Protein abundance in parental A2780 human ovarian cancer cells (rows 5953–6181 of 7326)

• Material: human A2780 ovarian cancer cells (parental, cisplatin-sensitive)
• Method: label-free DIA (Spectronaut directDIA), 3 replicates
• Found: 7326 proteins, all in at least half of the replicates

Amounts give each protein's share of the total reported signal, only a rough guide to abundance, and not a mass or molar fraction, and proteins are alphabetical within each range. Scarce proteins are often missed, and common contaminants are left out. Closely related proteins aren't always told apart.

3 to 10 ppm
{"symbol": "AASDH", "protein_name": "Beta-alanine-activating enzyme"}
{"symbol": "ABHD12", "protein_name": "Lysophosphatidylserine lipase ABHD12"}
{"symbol": "ACAP1", "protein_name": "Arf-GAP with coiled-coil, ANK repeat and PH domain-containing protein 1"}
{"symbol": "ADAM15", "protein_name": "Disintegrin and metalloproteinase domain-containing protein 15"}
{"symbol": "ADAM17", "protein_name": "Disintegrin and metalloproteinase domain-containing protein 17"}
{"symbol": "ALG5", "protein_name": "Dolichyl-phosphate beta-glucosyltransferase"}
{"symbol": "ALX1", "protein_name": "ALX homeobox protein 1"}
{"symbol": "AMOTL2", "protein_name": "Angiomotin-like protein 2"}
{"symbol": "APBA3", "protein_name": "Amyloid-beta A4 precursor protein-binding family A member 3"}
{"symbol": "ARFRP1", "protein_name": "ADP-ribosylation factor-related protein 1"}
{"symbol": "ARHGAP10", "protein_name": "Rho GTPase-activating protein 10"}
{"symbol": "ARHGAP19", "protein_name": "Rho GTPase-activating protein 19"}
{"symbol": "ARL14EP", "protein_name": "ARL14 effector protein"}
{"symbol": "ATG14", "protein_name": "Beclin 1-associated autophagy-related key regulator"}
{"symbol": "AZI2", "protein_name": "5-azacytidine-induced protein 2"}
{"symbol": "B4GAT1", "protein_name": "Beta-1,4-glucuronyltransferase 1"}
{"symbol": "BCAM", "protein_name": "Basal cell adhesion molecule"}
{"symbol": "C18orf21", "protein_name": "UPF0711 protein C18orf21"}
{"symbol": "C19orf47", "protein_name": "Uncharacterized protein C19orf47"}
{"symbol": "C1orf174", "protein_name": "UPF0688 protein C1orf174"}
{"symbol": "CAMKMT", "protein_name": "Calmodulin-lysine N-methyltransferase"}
{"symbol": "CASP8AP2", "protein_name": "CASP8-associated protein 2"}
{"symbol": "CBFA2T2", "protein_name": "Protein CBFA2T2"}
{"symbol": "CCDC174", "protein_name": "Coiled-coil domain-containing protein 174"}
{"symbol": "CCDC77", "protein_name": "Coiled-coil domain-containing protein 77"}
{"symbol": "CCNT2", "protein_name": "Cyclin-T2"}
{"symbol": "CCP110", "protein_name": "Centriolar coiled-coil protein of 110 kDa"}
{"symbol": "CD70", "protein_name": "CD70 antigen"}
{"symbol": "CDCA2", "protein_name": "Cell division cycle-associated protein 2"}
{"symbol": "CDCA5", "protein_name": "Sororin"}
{"symbol": "CDCA7", "protein_name": "Cell division cycle-associated protein 7"}
{"symbol": "CDH22", "protein_name": "Cadherin-22"}
{"symbol": "CEMIP2", "protein_name": "Cell surface hyaluronidase CEMIP2"}
{"symbol": "CEP290", "protein_name": "Centrosomal protein of 290 kDa"}
{"symbol": "CEP350", "protein_name": "Centrosome-associated protein 350"}
{"symbol": "CHKB", "protein_name": "Choline/ethanolamine kinase"}
{"symbol": "CISD1", "protein_name": "CDGSH iron-sulfur domain-containing protein 1"}
{"symbol": "CLCC1", "protein_name": "Chloride channel CLIC-like protein 1"}
{"symbol": "CMTR2", "protein_name": "Cap-specific mRNA (nucleoside-2'-O-)-methyltransferase 2"}
{"symbol": "CNNM2", "protein_name": "Metal transporter CNNM2"}
{"symbol": "COQ10B", "protein_name": "Coenzyme Q-binding protein COQ10 homolog B, mitochondrial"}
{"symbol": "COX14", "protein_name": "Cytochrome c oxidase assembly protein COX14"}
{"symbol": "CPT1A", "protein_name": "Carnitine O-palmitoyltransferase 1, liver isoform"}
{"symbol": "CRISPLD2", "protein_name": "Cysteine-rich secretory protein LCCL domain-containing 2"}
{"symbol": "CRY1", "protein_name": "Cryptochrome-1"}
{"symbol": "CTDSP1", "protein_name": "Carboxy-terminal domain RNA polymerase II polypeptide A small phosphatase 1"}
{"symbol": "CYTH1", "protein_name": "Cytohesin-1"}
{"symbol": "DCHS2", "protein_name": "Protocadherin-23"}
{"symbol": "DENND5A", "protein_name": "DENN domain-containing protein 5A"}
{"symbol": "DMAC1", "protein_name": "Distal membrane-arm assembly complex protein 1"}
{"symbol": "DNAJB5", "protein_name": "DnaJ homolog subfamily B member 5"}
{"symbol": "DTWD1", "protein_name": "tRNA-uridine aminocarboxypropyltransferase 1"}
{"symbol": "EIF1B", "protein_name": "Eukaryotic translation initiation factor 1b"}
{"symbol": "EMC9", "protein_name": "ER membrane protein complex subunit 9"}
{"symbol": "ENTR1", "protein_name": "Endosome-associated-trafficking regulator 1"}
{"symbol": "ERGIC2", "protein_name": "Endoplasmic reticulum-Golgi intermediate compartment protein 2"}
{"symbol": "ERICH1", "protein_name": "Glutamate-rich protein 1"}
{"symbol": "EXO1", "protein_name": "Exonuclease 1"}
{"symbol": "FAM120B", "protein_name": "Constitutive coactivator of peroxisome proliferator-activated receptor gamma"}
{"symbol": "FAM234A", "protein_name": "Protein FAM234A"}
{"symbol": "FBH1", "protein_name": "F-box DNA helicase 1"}
{"symbol": "FBXO11", "protein_name": "F-box only protein 11"}
{"symbol": "FBXO45", "protein_name": "F-box/SPRY domain-containing protein 1"}
{"symbol": "FEM1B", "protein_name": "Protein fem-1 homolog B"}
{"symbol": "FIRRM", "protein_name": "FIGNL1-interacting regulator of recombination and mitosis"}
{"symbol": "FLCN", "protein_name": "Folliculin"}
{"symbol": "FLVCR1", "protein_name": "Choline/ethanolamine transporter FLVCR1"}
{"symbol": "FMNL2", "protein_name": "Formin-like protein 2"}
{"symbol": "GAB1", "protein_name": "GRB2-associated-binding protein 1"}
{"symbol": "GALNT11", "protein_name": "Polypeptide N-acetylgalactosaminyltransferase 11"}
{"symbol": "GNG10", "protein_name": "Guanine nucleotide-binding protein G(I)/G(S)/G(O) subunit gamma-10"}
{"symbol": "GPAM", "protein_name": "Glycerol-3-phosphate acyltransferase 1, mitochondrial"}
{"symbol": "GPM6A", "protein_name": "Neuronal membrane glycoprotein M6-a"}
{"symbol": "GSTT1", "protein_name": "Glutathione S-transferase theta-1"}
{"symbol": "HDAC9", "protein_name": "Histone deacetylase 9"}
{"symbol": "HEATR5B", "protein_name": "HEAT repeat-containing protein 5B"}
{"symbol": "HMGN3", "protein_name": "High mobility group nucleosome-binding domain-containing protein 3"}
{"symbol": "HOMER3", "protein_name": "Homer protein homolog 3"}
{"symbol": "HSDL1", "protein_name": "Inactive hydroxysteroid dehydrogenase-like protein 1"}
{"symbol": "HSPBAP1", "protein_name": "HSPB1-associated protein 1"}
{"symbol": "ICMT", "protein_name": "Protein-S-isoprenylcysteine O-methyltransferase"}
{"symbol": "IFIT2", "protein_name": "Interferon-induced protein with tetratricopeptide repeats 2"}
{"symbol": "IFT122", "protein_name": "Intraflagellar transport protein 122 homolog"}
{"symbol": "IFT172", "protein_name": "Intraflagellar transport protein 172 homolog"}
{"symbol": "IFT74", "protein_name": "Intraflagellar transport protein 74 homolog"}
{"symbol": "INAVA", "protein_name": "Innate immunity activator protein"}
{"symbol": "ING3", "protein_name": "Inhibitor of growth protein 3"}
{"symbol": "IREB2", "protein_name": "Iron-responsive element-binding protein 2"}
{"symbol": "IRS1", "protein_name": "Insulin receptor substrate 1"}
{"symbol": "JADE3", "protein_name": "Protein Jade-3"}
{"symbol": "KAT2A", "protein_name": "Histone acetyltransferase KAT2A"}
{"symbol": "KAT5", "protein_name": "Histone acetyltransferase KAT5"}
{"symbol": "KDM6A", "protein_name": "Lysine-specific demethylase 6A"}
{"symbol": "KIDINS220", "protein_name": "Kinase D-interacting substrate of 220 kDa"}
{"symbol": "KIF3B", "protein_name": "Kinesin-like protein KIF3B"}
{"symbol": "KLHL11", "protein_name": "Kelch-like protein 11"}
{"symbol": "KMT2B", "protein_name": "Histone-lysine N-methyltransferase 2B"}
{"symbol": "L3MBTL4", "protein_name": "Lethal(3)malignant brain tumor-like protein 4"}
{"symbol": "LHX8", "protein_name": "LIM/homeobox protein Lhx8"}
{"symbol": "LIAS", "protein_name": "Lipoyl synthase, mitochondrial"}
{"symbol": "LIPT2", "protein_name": "Octanoyl-[acyl-carrier-protein]:protein N-octanoyltransferase LIPT2, mitochondrial"}
{"symbol": "LPCAT3", "protein_name": "Lysophospholipid acyltransferase 5"}
{"symbol": "LRRC28", "protein_name": "Leucine-rich repeat-containing protein 28"}
{"symbol": "MAP3K2", "protein_name": "Mitogen-activated protein kinase kinase kinase 2"}
{"symbol": "MAT1A", "protein_name": "S-adenosylmethionine synthase isoform type-1"}
{"symbol": "MAU2", "protein_name": "MAU2 chromatid cohesion factor homolog"}
{"symbol": "MBLAC2", "protein_name": "Acyl-coenzyme A thioesterase MBLAC2"}
{"symbol": "MEIS2", "protein_name": "Homeobox protein Meis2"}
{"symbol": "MEX3C", "protein_name": "RNA-binding E3 ubiquitin-protein ligase MEX3C"}
{"symbol": "MICAL3", "protein_name": "[F-actin]-monooxygenase MICAL3"}
{"symbol": "MMAA", "protein_name": "Methylmalonic aciduria type A protein, mitochondrial"}
{"symbol": "MMS22L", "protein_name": "Protein MMS22-like"}
{"symbol": "MON1B", "protein_name": "Vacuolar fusion protein MON1 homolog B"}
{"symbol": "MSANTD2", "protein_name": "Myb/SANT-like DNA-binding domain-containing protein 2"}
{"symbol": "MT1X", "protein_name": "Metallothionein-1X"}
{"symbol": "MTCL2", "protein_name": "Microtubule cross-linking factor 2"}
{"symbol": "MTHFSD", "protein_name": "Methenyltetrahydrofolate synthase domain-containing protein"}
{"symbol": "MTMR12", "protein_name": "Myotubularin-related protein 12"}
{"symbol": "MTMR4", "protein_name": "Phosphatidylinositol-3,5-bisphosphate 3-phosphatase MTMR4"}
{"symbol": "MTRES1", "protein_name": "Mitochondrial transcription rescue factor 1"}
{"symbol": "MTSS2", "protein_name": "Protein MTSS 2"}
{"symbol": "MXRA7", "protein_name": "Matrix-remodeling-associated protein 7"}
{"symbol": "MYADM", "protein_name": "Myeloid-associated differentiation marker"}
{"symbol": "MYC", "protein_name": "Myc proto-oncogene protein"}
{"symbol": "NAALAD2", "protein_name": "N-acetylated-alpha-linked acidic dipeptidase 2"}
{"symbol": "NBEAL2", "protein_name": "Neurobeachin-like protein 2"}
{"symbol": "NCOA6", "protein_name": "Nuclear receptor coactivator 6"}
{"symbol": "NDC1", "protein_name": "Nucleoporin NDC1"}
{"symbol": "NDUFAF8", "protein_name": "NADH dehydrogenase [ubiquinone] 1 alpha subcomplex assembly factor 8"}
{"symbol": "NLGN4X/NLGN4Y", "protein_name": "Neuroligin-4, X-linked"}
{"symbol": "NLRC5", "protein_name": "Protein NLRC5"}
{"symbol": "NOL3", "protein_name": "Nucleolar protein 3"}
{"symbol": "NUDT8", "protein_name": "Mitochondrial coenzyme A diphosphatase NUDT8"}
{"symbol": "PALM", "protein_name": "Paralemmin-1"}
{"symbol": "PAN2", "protein_name": "PAN2-PAN3 deadenylation complex catalytic subunit PAN2"}
{"symbol": "PARL", "protein_name": "Presenilin-associated rhomboid-like protein, mitochondrial"}
{"symbol": "PBX1", "protein_name": "Pre-B-cell leukemia transcription factor 1"}
{"symbol": "PDK2", "protein_name": "[Pyruvate dehydrogenase (acetyl-transferring)] kinase isozyme 2, mitochondrial"}
{"symbol": "PDSS2", "protein_name": "All trans-polyprenyl-diphosphate synthase PDSS2"}
{"symbol": "PFKFB4", "protein_name": "6-phosphofructo-2-kinase/fructose-2,6-bisphosphatase 4"}
{"symbol": "PHF12", "protein_name": "PHD finger protein 12"}
{"symbol": "PIMREG", "protein_name": "Protein PIMREG"}
{"symbol": "PLA2G15", "protein_name": "Lysosomal phospholipase A and acyltransferase"}
{"symbol": "PLEKHG2", "protein_name": "Pleckstrin homology domain-containing family G member 2"}
{"symbol": "PNMA1", "protein_name": "Paraneoplastic antigen Ma1"}
{"symbol": "PNPLA4", "protein_name": "Patatin-like phospholipase domain-containing protein 4"}
{"symbol": "POLR2M", "protein_name": "DNA-directed RNA polymerase II subunit GRINL1A"}
{"symbol": "POMGNT1", "protein_name": "Protein O-linked-mannose beta-1,2-N-acetylglucosaminyltransferase 1"}
{"symbol": "PPM1E", "protein_name": "Protein phosphatase 1E"}
{"symbol": "PRICKLE3", "protein_name": "Prickle planar cell polarity protein 3"}
{"symbol": "PRMT6", "protein_name": "Protein arginine N-methyltransferase 6"}
{"symbol": "PRMT7", "protein_name": "Protein arginine N-methyltransferase 7"}
{"symbol": "PSRC1", "protein_name": "Proline/serine-rich coiled-coil protein 1"}
{"symbol": "PTEN", "protein_name": "Phosphatidylinositol 3,4,5-trisphosphate 3-phosphatase and dual-specificity protein phosphatase PTEN"}
{"symbol": "PXMP2", "protein_name": "Peroxisomal membrane protein 2"}
{"symbol": "RAB11FIP5", "protein_name": "Rab11 family-interacting protein 5"}
{"symbol": "RAB27A", "protein_name": "Ras-related protein Rab-27A"}
{"symbol": "RAB3A", "protein_name": "Ras-related protein Rab-3A"}
{"symbol": "RAP2B", "protein_name": "Ras-related protein Rap-2b"}
{"symbol": "RASSF8", "protein_name": "Ras association domain-containing protein 8"}
{"symbol": "RBM41", "protein_name": "RNA-binding protein 41"}
{"symbol": "RC3H2", "protein_name": "Roquin-2"}
{"symbol": "RFXANK", "protein_name": "DNA-binding protein RFXANK"}
{"symbol": "RGS1", "protein_name": "Regulator of G-protein signaling 1"}
{"symbol": "RGS3", "protein_name": "Regulator of G-protein signaling 3"}
{"symbol": "RHPN2", "protein_name": "Rhophilin-2"}
{"symbol": "RNF10", "protein_name": "E3 ubiquitin-protein ligase RNF10"}
{"symbol": "RTTN", "protein_name": "Rotatin"}
{"symbol": "RWDD2B", "protein_name": "RWD domain-containing protein 2B"}
{"symbol": "SALL2", "protein_name": "Sal-like protein 2"}
{"symbol": "SEMA4B", "protein_name": "Semaphorin-4B"}
{"symbol": "SERGEF", "protein_name": "Secretion-regulating guanine nucleotide exchange factor"}
{"symbol": "SETX", "protein_name": "Probable helicase senataxin"}
{"symbol": "SGPL1", "protein_name": "Sphingosine-1-phosphate lyase 1"}
{"symbol": "SH3BP4", "protein_name": "SH3 domain-binding protein 4"}
{"symbol": "SIAE", "protein_name": "Sialate O-acetylesterase"}
{"symbol": "SIDT2", "protein_name": "SID1 transmembrane family member 2"}
{"symbol": "SIPA1L3", "protein_name": "Signal-induced proliferation-associated 1-like protein 3"}
{"symbol": "SIRT2", "protein_name": "NAD-dependent protein deacetylase sirtuin-2"}
{"symbol": "SLC30A5", "protein_name": "Proton-coupled zinc antiporter SLC30A5"}
{"symbol": "SLC9A6", "protein_name": "Sodium/hydrogen exchanger 6"}
{"symbol": "SMCR8", "protein_name": "Guanine nucleotide exchange protein SMCR8"}
{"symbol": "SMG6", "protein_name": "Telomerase-binding protein EST1A"}
{"symbol": "SMURF2", "protein_name": "E3 ubiquitin-protein ligase SMURF2"}
{"symbol": "SNAPC5", "protein_name": "snRNA-activating protein complex subunit 5"}
{"symbol": "SNX30", "protein_name": "Sorting nexin-30"}
{"symbol": "SP3", "protein_name": "Transcription factor Sp3"}
{"symbol": "SPATA33", "protein_name": "Spermatogenesis-associated protein 33"}
{"symbol": "SPG11", "protein_name": "Spatacsin"}
{"symbol": "SPG7", "protein_name": "Mitochondrial inner membrane m-AAA protease component paraplegin"}
{"symbol": "SPHK1", "protein_name": "Sphingosine kinase 1"}
{"symbol": "SPRYD7", "protein_name": "SPRY domain-containing protein 7"}
{"symbol": "SS18L2", "protein_name": "SS18-like protein 2"}
{"symbol": "STARD10", "protein_name": "START domain-containing protein 10"}
{"symbol": "STX16", "protein_name": "Syntaxin-16"}
{"symbol": "SUMO3", "protein_name": "Small ubiquitin-related modifier 3"}
{"symbol": "TATDN3", "protein_name": "Deoxyribonuclease TATDN3"}
{"symbol": "TBC1D1", "protein_name": "TBC1 domain family member 1"}
{"symbol": "TBC1D10A", "protein_name": "TBC1 domain family member 10A"}
{"symbol": "TBC1D20", "protein_name": "TBC1 domain family member 20"}
{"symbol": "TBC1D22A", "protein_name": "TBC1 domain family member 22A"}
{"symbol": "TBCK", "protein_name": "TBC domain-containing protein kinase-like protein"}
{"symbol": "TBKBP1", "protein_name": "TANK-binding kinase 1-binding protein 1"}
{"symbol": "TET2", "protein_name": "Methylcytosine dioxygenase TET2"}
{"symbol": "TFE3", "protein_name": "Transcription factor E3"}
{"symbol": "TGFB3", "protein_name": "Transforming growth factor beta-3 proprotein"}
{"symbol": "TIMM17A", "protein_name": "Mitochondrial import inner membrane translocase subunit Tim17-A"}
{"symbol": "TMTC3", "protein_name": "Protein O-mannosyl-transferase TMTC3"}
{"symbol": "TRAF3", "protein_name": "TNF receptor-associated factor 3"}
{"symbol": "TRAPPC6A", "protein_name": "Trafficking protein particle complex subunit 6A"}
{"symbol": "TUBGCP6", "protein_name": "Gamma-tubulin complex component 6"}
{"symbol": "TYSND1", "protein_name": "Peroxisomal leader peptide-processing protease"}
{"symbol": "UBR3", "protein_name": "E3 ubiquitin-protein ligase UBR3"}
{"symbol": "UBTD2", "protein_name": "Ubiquitin domain-containing protein 2"}
{"symbol": "UIMC1", "protein_name": "BRCA1-A complex subunit RAP80"}
{"symbol": "USP46", "protein_name": "Ubiquitin carboxyl-terminal hydrolase 46"}
{"symbol": "UXS1", "protein_name": "UDP-glucuronic acid decarboxylase 1"}
{"symbol": "VMA22", "protein_name": "Vacuolar ATPase assembly protein VMA22"}
{"symbol": "VMO1", "protein_name": "Vitelline membrane outer layer protein 1 homolog"}
{"symbol": "VTI1A", "protein_name": "Vesicle transport through interaction with t-SNAREs homolog 1A"}
{"symbol": "XRCC3", "protein_name": "DNA repair protein XRCC3"}
{"symbol": "ZFP36L2", "protein_name": "mRNA decay activator protein ZFP36L2"}
{"symbol": "ZMAT5", "protein_name": "Zinc finger matrin-type protein 5"}
{"symbol": "ZMYND11", "protein_name": "Zinc finger MYND domain-containing protein 11"}
{"symbol": "ZNF239", "protein_name": "Zinc finger protein 239"}
{"symbol": "ZNF443", "protein_name": "Zinc finger protein 443"}
{"symbol": "ZNF507", "protein_name": "Zinc finger protein 507"}
{"symbol": "ZSWIM7", "protein_name": "Zinc finger SWIM domain-containing protein 7"}
{"symbol": "ZYG11B", "protein_name": "Protein zyg-11 homolog B"}